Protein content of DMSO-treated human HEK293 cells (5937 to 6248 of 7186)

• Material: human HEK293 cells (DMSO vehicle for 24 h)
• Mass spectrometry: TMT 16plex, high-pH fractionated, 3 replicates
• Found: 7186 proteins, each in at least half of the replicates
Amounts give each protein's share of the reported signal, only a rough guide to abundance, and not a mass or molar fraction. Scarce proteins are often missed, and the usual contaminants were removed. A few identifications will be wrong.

Gene	Accession	Name	Abundance (ppm)
TAOK3	Q9H2K8	Serine/threonine-protein kinase TAO3	15
NEK3	P51956	Serine/threonine-protein kinase Nek3	15
SLC5A3	P53794	Sodium/myo-inositol cotransporter	15
RELL1	Q8IUW5	RELT-like protein 1	15
B4GAT1	O43505	Beta-1,4-glucuronyltransferase 1	15
VMP1	Q96GC9	Vacuole membrane protein 1	15
GCAT	O75600	2-amino-3-ketobutyrate coenzyme A ligase, mitochondrial	15
C6orf47	O95873	Uncharacterized protein C6orf47	15
RAPGEF1	Q13905	Rap guanine nucleotide exchange factor 1	15
ZCRB1	Q8TBF4	Zinc finger CCHC-type and RNA-binding motif-containing protein 1	15
DCAF10	Q5QP82	DDB1- and CUL4-associated factor 10	15
PUS3	Q9BZE2	tRNA pseudouridine(38/39) synthase	15
PROSER1	Q86XN7	Proline and serine-rich protein 1	15
TPBG	Q13641	Trophoblast glycoprotein	15
CACUL1	Q86Y37	CDK2-associated and cullin domain-containing protein 1	15
MSRA	Q9UJ68	Mitochondrial peptide methionine sulfoxide reductase	15
CMTM3	Q96MX0	CKLF-like MARVEL transmembrane domain-containing protein 3	15
PTPRG	P23470	Receptor-type tyrosine-protein phosphatase gamma	15
FAM221A	A4D161	Protein FAM221A	15
MTFR2	Q6P444	Mitochondrial fission regulator 2	15
TRIM9	Q9C026	E3 ubiquitin-protein ligase TRIM9	15
TYW1/TYW1B	Q9NV66	S-adenosyl-L-methionine-dependent tRNA 4-demethylwyosine synthase TYW1	15
COMMD1	Q8N668	COMM domain-containing protein 1	15
IFT52	Q9Y366	Intraflagellar transport protein 52 homolog	15
DESI1	Q6ICB0	Desumoylating isopeptidase 1	15
SMARCD3	Q6STE5	SWI/SNF-related matrix-associated actin-dependent regulator of chromatin subfamily D member 3	15
SEPTIN3	Q9UH03	Neuronal-specific septin-3	15
POMGNT1	Q8WZA1	Protein O-linked-mannose beta-1,2-N-acetylglucosaminyltransferase 1	15
EIF2AK1	Q9BQI3	Eukaryotic translation initiation factor 2-alpha kinase 1	15
GALT	P07902	Galactose-1-phosphate uridylyltransferase	15
PARP14	Q460N5	Protein mono-ADP-ribosyltransferase PARP14	15
TRIM47	Q96LD4	E3 ubiquitin-protein ligase TRIM47	15
VHL	P40337	von Hippel-Lindau disease tumor suppressor	15
SNX19	Q92543	Sorting nexin-19	15
MRPL35	Q9NZE8	Large ribosomal subunit protein bL35m	15
MEF2D	Q14814	Myocyte-specific enhancer factor 2D	15
TMT1B	Q6UX53	Thiol S-methyltransferase TMT1B	15
NSMCE1	Q8WV22	Non-structural maintenance of chromosomes element 1 homolog	15
ARL8B	Q9NVJ2	ADP-ribosylation factor-like protein 8B	15
UBN1	Q9NPG3	Ubinuclein-1	15
FBRS	Q9HAH7	Probable fibrosin-1	15
PHC1	P78364	Polyhomeotic-like protein 1	15
EEPD1	Q7L9B9	Endonuclease/exonuclease/phosphatase family domain-containing protein 1	15
SPATA2L	Q8IUW3	Spermatogenesis-associated protein 2-like protein	15
SSH2	Q76I76	Protein phosphatase Slingshot homolog 2	15
ATF6B	Q99941	Cyclic AMP-dependent transcription factor ATF-6 beta	15
ATG101	Q9BSB4	Autophagy-related protein 101	15
CHKA	P35790	Choline kinase alpha	15
RNF121	Q9H920	E3 ubiquitin ligase RNF121	15
KLHDC3	Q9BQ90	Kelch domain-containing protein 3	15
RNF34	Q969K3	E3 ubiquitin-protein ligase RNF34	15
GLRX5	Q86SX6	Glutaredoxin-related protein 5, mitochondrial	15
PXK	Q7Z7A4	PX domain-containing protein kinase-like protein	15
DCTPP1	Q9H773	dCTP pyrophosphatase 1	15
TBC1D1	Q86TI0	TBC1 domain family member 1	15
TBC1D8B	Q0IIM8	TBC1 domain family member 8B	15
POMT1	Q9Y6A1	Protein O-mannosyl-transferase 1	15
KLHL42	Q9P2K6	Kelch-like protein 42	15
MTHFR	P42898	Methylenetetrahydrofolate reductase (NADPH)	15
NUS1	Q96E22	Dehydrodolichyl diphosphate synthase complex subunit NUS1	15
PAX6	P26367	Paired box protein Pax-6	15
ZDHHC5	Q9C0B5	Palmitoyltransferase ZDHHC5	15
ANKRD54	Q6NXT1	Ankyrin repeat domain-containing protein 54	15
UBE2J2	Q8N2K1	Ubiquitin-conjugating enzyme E2 J2	15
METTL15	A6NJ78	12S rRNA N(4)-cytidine methyltransferase METTL15	15
PMS1	P54277	PMS1 protein homolog 1	15
WDR73	Q6P4I2	Integrator complex assembly factor WDR73	15
SLC35F2	Q8IXU6	Solute carrier family 35 member F2	15
UBXN2B	Q14CS0	UBX domain-containing protein 2B	15
SDHAF3	Q9NRP4	Succinate dehydrogenase assembly factor 3, mitochondrial	15
TP53I11	O14683	Tumor protein p53-inducible protein 11	15
GSTA4	O15217	Glutathione S-transferase A4	15
TSEN2	Q8NCE0	tRNA-splicing endonuclease subunit Sen2	15
PPP2R3B	Q9Y5P8	Serine/threonine-protein phosphatase 2A regulatory subunit B'' subunit beta	15
UXS1	Q8NBZ7	UDP-glucuronic acid decarboxylase 1	15
HDAC7	Q8WUI4	Histone deacetylase 7	15
PIAS4	Q8N2W9	E3 SUMO-protein ligase PIAS4	15
HOMER2	Q9NSB8	Homer protein homolog 2	15
TANC2	Q9HCD6	Protein TANC2	15
DAP	P51397	Death-associated protein 1	14
SESN1	Q9Y6P5	Sestrin-1	14
CENPN	Q96H22	Centromere protein N	14
PIP4P1	Q86T03	Type 1 phosphatidylinositol 4,5-bisphosphate 4-phosphatase	14
SH3RF1	Q7Z6J0	E3 ubiquitin-protein ligase SH3RF1	14
ABCD4	O14678	Lysosomal cobalamin transporter ABCD4	14
RPUSD4	Q96CM3	Pseudouridylate synthase RPUSD4, mitochondrial	14
SNX24	Q9Y343	Sorting nexin-24	14
TAF12	Q16514	Transcription initiation factor TFIID subunit 12	14
LITAF	Q99732	Lipopolysaccharide-induced tumor necrosis factor-alpha factor	14
SIKE1	Q9BRV8	Suppressor of IKBKE 1	14
PCBD2	Q9H0N5	Pterin-4-alpha-carbinolamine dehydratase 2	14
TLE5	Q08117	TLE family member 5	14
NCS1	P62166	Neuronal calcium sensor 1	14
MACROD1	Q9BQ69	ADP-ribose glycohydrolase MACROD1	14
COX11	Q9Y6N1	Cytochrome c oxidase assembly protein COX11, mitochondrial	14
PARVB	Q9HBI1	Beta-parvin	14
MUC19	Q7Z5P9	Mucin-19	14
NDRG4	Q9ULP0	Protein NDRG4	14
CMIP	Q8IY22	C-Maf-inducing protein	14
CCDC167	Q9P0B6	Coiled-coil domain-containing protein 167	14
KEAP1	Q14145	Kelch-like ECH-associated protein 1	14
NPAT	Q14207	Protein NPAT	14
CHD9	Q3L8U1	Chromodomain-helicase-DNA-binding protein 9	14
ZNF768	Q9H5H4	Zinc finger protein 768	14
FBXO4	Q9UKT5	F-box only protein 4	14
TMEM115	Q12893	Transmembrane protein 115	14
TSC22D4	Q9Y3Q8	TSC22 domain family protein 4	14
MYO5C	Q9NQX4	Unconventional myosin-Vc	14
PACC1	Q9H813	Proton-activated chloride channel	14
ORMDL2	Q53FV1	ORM1-like protein 2	14
HJURP	Q8NCD3	Holliday junction recognition protein	14
NHSL1	Q5SYE7	NHS-like protein 1	14
CORO2A	Q92828	Coronin-2A	14
TRPS1	Q9UHF7	Zinc finger transcription factor Trps1	14
KRAS	P01116	GTPase KRas	14
RAD51	Q06609	DNA repair protein RAD51 homolog 1	14
PATJ	Q8NI35	InaD-like protein	14
ZYG11B	Q9C0D3	Protein zyg-11 homolog B	14
DCBLD2	Q96PD2	Discoidin, CUB and LCCL domain-containing protein 2	14
CA5B	Q9Y2D0	Carbonic anhydrase 5B, mitochondrial	14
ZFTRAF1	P0DTL6	Zinc finger TRAF-type-containing protein 1	14
C1orf226	A1L170	Uncharacterized protein C1orf226	14
MCOLN1	Q9GZU1	Mucolipin-1	14
EPHB4	P54760	Ephrin type-B receptor 4	14
DDX11L8	A8MPP1	Putative ATP-dependent DNA helicase DDX11-like protein 8	14
BLOC1S5	Q8TDH9	Biogenesis of lysosome-related organelles complex 1 subunit 5	14
MKRN1	Q9UHC7	E3 ubiquitin-protein ligase makorin-1	14
ELAC1	Q9H777	Zinc phosphodiesterase ELAC protein 1	14
ACBD7	Q8N6N7	Acyl-CoA-binding domain-containing protein 7	14
TIMM29	Q9BSF4	Mitochondrial import inner membrane translocase subunit Tim29	14
ARHGAP44	Q17R89	Rho GTPase-activating protein 44	14
SVIP	Q8NHG7	Small VCP/p97-interacting protein	14
GPR180	Q86V85	Integral membrane protein GPR180	14
ABRACL	Q9P1F3	Costars family protein ABRACL	14
SLC7A6OS	Q96CW6	Probable RNA polymerase II nuclear localization protein SLC7A6OS	14
SLC25A10	Q9UBX3	Mitochondrial dicarboxylate carrier	14
MAN2B2	Q9Y2E5	Epididymis-specific alpha-mannosidase	14
GPAT4	Q86UL3	Glycerol-3-phosphate acyltransferase 4	14
BICC1	Q9H694	Protein bicaudal C homolog 1	14
CCNDBP1	O95273	Cyclin-D1-binding protein 1	14
ZNF516	Q92618	Zinc finger protein 516	14
PMAIP1	Q13794	Phorbol-12-myristate-13-acetate-induced protein 1	14
SIMC1	Q8NDZ2	SUMO-interacting motif-containing protein 1	14
CCDC138	Q96M89	Coiled-coil domain-containing protein 138	14
CDKN2AIPNL	Q96HQ2	CDKN2AIP N-terminal-like protein	14
EPC2	Q52LR7	Enhancer of polycomb homolog 2	14
TNS3	Q68CZ2	Tensin-3	14
RBPMS	Q93062	RNA-binding protein with multiple splicing	14
PPT2	Q9UMR5	Lysosomal thioesterase PPT2	14
RCOR3	Q9P2K3	REST corepressor 3	14
HIVEP2	P31629	Transcription factor HIVEP2	14
EDEM2	Q9BV94	ER degradation-enhancing alpha-mannosidase-like protein 2	14
SLC25A14	O95258	Brain mitochondrial carrier protein 1	14
C15orf61	A6NNL5	Uncharacterized protein C15orf61	14
YBEY	P58557	Endoribonuclease YbeY	14
SP2	Q02086	Transcription factor Sp2	14
GPN1	Q9HCN4	GPN-loop GTPase 1	14
PDSS2	Q86YH6	All trans-polyprenyl-diphosphate synthase PDSS2	14
CCNYL1	Q8N7R7	Cyclin-Y-like protein 1	14
PKN3	Q6P5Z2	Serine/threonine-protein kinase N3	13
LRATD2	Q96KN1	Protein LRATD2	13
FGF13	Q92913	Fibroblast growth factor 13	13
MED19	A0JLT2	Mediator of RNA polymerase II transcription subunit 19	13
SYTL5	Q8TDW5	Synaptotagmin-like protein 5	13
REEP1	Q9H902	Receptor expression-enhancing protein 1	13
RAD9A	Q99638	Cell cycle checkpoint control protein RAD9A	13
TADA1	Q96BN2	Transcriptional adapter 1	13
CNN1	P51911	Calponin-1	13
GDAP1	Q8TB36	Ganglioside-induced differentiation-associated protein 1	13
NPTX1	Q15818	Neuronal pentraxin-1	13
SH2B1	Q9NRF2	SH2B adapter protein 1	13
PSEN2	P49810	Presenilin-2	13
ZKSCAN1	P17029	Zinc finger protein with KRAB and SCAN domains 1	13
PWWP3A	Q2TAK8	PWWP domain-containing DNA repair factor 3A	13
PPM1H	Q9ULR3	Protein phosphatase 1H	13
RBP7	Q96R05	Retinoid-binding protein 7	13
RBM20	Q5T481	RNA-binding protein 20	13
C2orf69	Q8N8R5	Mitochondrial protein C2orf69	13
MKKS	Q9HB66	Alternative protein MKKS	13
RBCK1	Q9BYM8	RanBP-type and C3HC4-type zinc finger-containing protein 1	13
IGF2	P01344	Insulin-like growth factor 2	13
TECPR1	Q7Z6L1	Tectonin beta-propeller repeat-containing protein 1	13
SNX29	Q8TEQ0	Sorting nexin-29	13
HOXB9	P17482	Homeobox protein Hox-B9	13
KBTBD11	O94819	Kelch repeat and BTB domain-containing protein 11	13
RFX5	P48382	DNA-binding protein RFX5	13
SLBP	Q14493	Histone RNA hairpin-binding protein	13
POLR3GL	Q9BT43	DNA-directed RNA polymerase III subunit RPC7-like	13
TAPBP	O15533	Tapasin	13
RBMX2	Q9Y388	RNA-binding motif protein, X-linked 2	13
STK25	O00506	Serine/threonine-protein kinase 25	13
SETMAR	Q53H47	Histone-lysine N-methyltransferase SETMAR	13
CCNC	P24863	Cyclin-C	13
JAGN1	Q8N5M9	Protein jagunal homolog 1	13
EPB41L1	Q9H4G0	Band 4.1-like protein 1	13
OIP5	O43482	Protein Mis18-beta	13
SMYD4	Q8IYR2	Protein-lysine N-methyltransferase SMYD4	13
EFNA5	P52803	Ephrin-A5	13
BRF1	Q92994	Transcription factor IIIB 90 kDa subunit	13
TRPC4AP	Q8TEL6	Short transient receptor potential channel 4-associated protein	13
SCHIP1/IQCJ-SCHIP1	P0DPB3	Schwannomin-interacting protein 1	13
DENND11	A4D1U4	DENN domain-containing protein 11	13
SMUG1	Q53HV7	Single-strand selective monofunctional uracil DNA glycosylase	13
GGT1/GGT2P/GGT3P	P19440	Glutathione hydrolase 1 proenzyme	13
DFFB	O76075	DNA fragmentation factor subunit beta	13
RAB3D	O95716	Ras-related protein Rab-3D	13
RBP1	P09455	Retinol-binding protein 1	13
DCBLD1	Q8N8Z6	Discoidin, CUB and LCCL domain-containing protein 1	13
ARMC5	Q96C12	Armadillo repeat-containing protein 5	13
XPA	P23025	DNA repair protein complementing XP-A cells	13
CMC2	Q9NRP2	COX assembly mitochondrial protein 2 homolog	13
CKS2	P33552	Cyclin-dependent kinases regulatory subunit 2	13
PDK2	Q15119	[Pyruvate dehydrogenase (acetyl-transferring)] kinase isozyme 2, mitochondrial	13
SESN2	P58004	Sestrin-2	13
POP7	O75817	Ribonuclease P protein subunit p20	13
RBM23	Q86U06	Probable RNA-binding protein 23	13
IMPA2/MOS	O14732	Inositol monophosphatase 2	13
VPS13B	Q7Z7G8	Intermembrane lipid transfer protein VPS13B	13
RECQL4	O94761	ATP-dependent DNA helicase Q4	13
TAF1C	Q15572	TATA box-binding protein-associated factor RNA polymerase I subunit C	13
POMK	Q9H5K3	Protein O-mannose kinase	13
RPL36AL	Q969Q0	Ribosomal protein eL42-like	13
KHK	P50053	Ketohexokinase	13
NIN	Q8N4C6	Ninein	13
ARHGAP19	Q14CB8	Rho GTPase-activating protein 19	13
SPG11	Q96JI7	Spatacsin	13
ATXN1	P54253	Ataxin-1	13
FAAP100	Q0VG06	Fanconi anemia core complex-associated protein 100	13
PTPRK	Q15262	Receptor-type tyrosine-protein phosphatase kappa	13
ITGB5	P18084	Integrin beta-5	13
CLIC5/CLIC6	Q9NZA1	Chloride intracellular channel protein 5	13
BNIP2	Q12982	BCL2/adenovirus E1B 19 kDa protein-interacting protein 2	13
IFI35	P80217	Interferon-induced 35 kDa protein	13
OSCP1	Q8WVF1	Protein OSCP1	13
GATAD1	Q8WUU5	GATA zinc finger domain-containing protein 1	13
SURF2	Q15527	Surfeit locus protein 2	13
SPINDOC	Q9BUA3	Spindlin interactor and repressor of chromatin-binding protein	13
TTI1	O43156	TELO2-interacting protein 1 homolog	13
OSGEPL1	Q9H4B0	tRNA N6-adenosine threonylcarbamoyltransferase, mitochondrial	13
BORCS7	Q96B45	BLOC-1-related complex subunit 7	13
HASPIN	Q8TF76	Serine/threonine-protein kinase haspin	13
NSD3	Q9BZ95	Histone-lysine N-methyltransferase NSD3	13
RFLNB	Q8N5W9	Refilin-B	12
ZNF8	P17098	Zinc finger protein 8	12
C1orf122	Q6ZSJ8	Uncharacterized protein C1orf122	12
PACSIN1	Q9BY11	Protein kinase C and casein kinase substrate in neurons protein 1	12
STK35	Q8TDR2	Serine/threonine-protein kinase 35	12
SLC44A2	Q8IWA5	Choline transporter-like protein 2	12
IFT20	Q8IY31	Intraflagellar transport protein 20 homolog	12
SP4	Q02446	Transcription factor Sp4	12
LSM7	Q9UK45	U6 snRNA-associated Sm-like protein LSm7	12
BLOC1S4	Q9NUP1	Biogenesis of lysosome-related organelles complex 1 subunit 4	12
RBSN	Q9H1K0	Rabenosyn-5	12
VEZT	Q9HBM0	Vezatin	12
FHIP1B	Q8N612	FHF complex subunit HOOK-interacting protein 1B	12
SELENOI	Q9C0D9	Ethanolaminephosphotransferase 1	12
MCUB	Q9NWR8	Calcium uniporter regulatory subunit MCUb, mitochondrial	12
MTUS1	Q9ULD2	Microtubule-associated tumor suppressor 1	12
KCTD3	Q9Y597	BTB/POZ domain-containing protein KCTD3	12
TMLHE	Q9NVH6	Trimethyllysine dioxygenase, mitochondrial	12
RAB43	Q86YS6	Ras-related protein Rab-43	12
TMEM256	Q8N2U0	Transmembrane protein 256	12
ABHD6	Q9BV23	Monoacylglycerol lipase ABHD6	12
CEP135	Q66GS9	Centrosomal protein of 135 kDa	12
SYNGR1	O43759	Synaptogyrin-1	12
MOB3A	Q96BX8	MOB kinase activator 3A	12
DSCC1	Q9BVC3	Sister chromatid cohesion protein DCC1	12
MAN2A2	P49641	Alpha-mannosidase 2x	12
PIK3CA	P42336	Phosphatidylinositol 4,5-bisphosphate 3-kinase catalytic subunit alpha isoform	12
RUNX1	Q01196	Runt-related transcription factor 1	12
CASP9	P55211	Caspase-9	12
SP140L	Q9H930	Nuclear body protein SP140-like protein	12
PIBF1	Q8WXW3	Progesterone-induced-blocking factor 1	12
B3GALT6	Q96L58	Beta-1,3-galactosyltransferase 6	12
PIPSL	A2A3N6	Putative PIP5K1A and PSMD4-like protein	12
VPS54	Q9P1Q0	Vacuolar protein sorting-associated protein 54	12
EVL	Q9UI08	Ena/VASP-like protein	12
RETREG2	Q8NC44	Reticulophagy regulator 2	12
SNX13	Q9Y5W8	Sorting nexin-13	12
PRR36	Q9H6K5	Proline-rich protein 36	12
OBI1	Q5W0B1	ORC ubiquitin ligase 1	12
PTPN3	P26045	Tyrosine-protein phosphatase non-receptor type 3	12
ZKSCAN8	Q15776	Zinc finger protein with KRAB and SCAN domains 8	12
KLHL15	Q96M94	Kelch-like protein 15	12
UXT	Q9UBK9	Protein UXT	12
PWWP4	A0A494C071	Putative PWWP domain-containing DNA repair factor 4	12
CDH11	P55287	Cadherin-11	12
TSPO	P30536	Translocator protein	12
SLC9A7	Q96T83	Sodium/hydrogen exchanger 7	12
TMEM160	Q9NX00	Transmembrane protein 160	12
CEP112	Q8N8E3	Centrosomal protein of 112 kDa	12
HROB	Q8N3J3	Homologous recombination OB-fold protein	12
ITFG1	Q8TB96	T-cell immunomodulatory protein	12
MLLT6	P55198	Protein AF-17	12
MAL2	Q969L2	Protein MAL2	12
MGAT5	Q09328	Alpha-1,6-mannosylglycoprotein 6-beta-N-acetylglucosaminyltransferase A	12
L3MBTL2	Q969R5	Lethal(3)malignant brain tumor-like protein 2	12
OCC1	Q8TAD7	Overexpressed in colon carcinoma 1 protein	12
POTEE/POTEF/POTEJ	Q6S8J3	POTE ankyrin domain family member E	12
BLTP3B	A0JNW5	Bridge-like lipid transfer protein family member 3B	12
ESCO2	Q56NI9	N-acetyltransferase ESCO2	12
TUBE1	Q9UJT0	Tubulin epsilon chain	12
KCTD1	Q719H9	BTB/POZ domain-containing protein KCTD1	12
MXRA7	P84157	Matrix-remodeling-associated protein 7	12
QPRT	Q15274	Nicotinate-nucleotide pyrophosphorylase [carboxylating]	12
STRIP2	Q9ULQ0	Striatin-interacting protein 2	12
SYS1	Q8N2H4	Protein SYS1 homolog	12
HIGD1A/HIGD1C	Q9Y241	HIG1 domain family member 1A, mitochondrial	12
LMTK2	Q8IWU2	Serine/threonine-protein kinase LMTK2	12
ATP9B	O43861	Probable phospholipid-transporting ATPase IIB	12
ADAT2	Q7Z6V5	tRNA-specific adenosine deaminase 2	12
STIM2	Q9P246	Stromal interaction molecule 2	12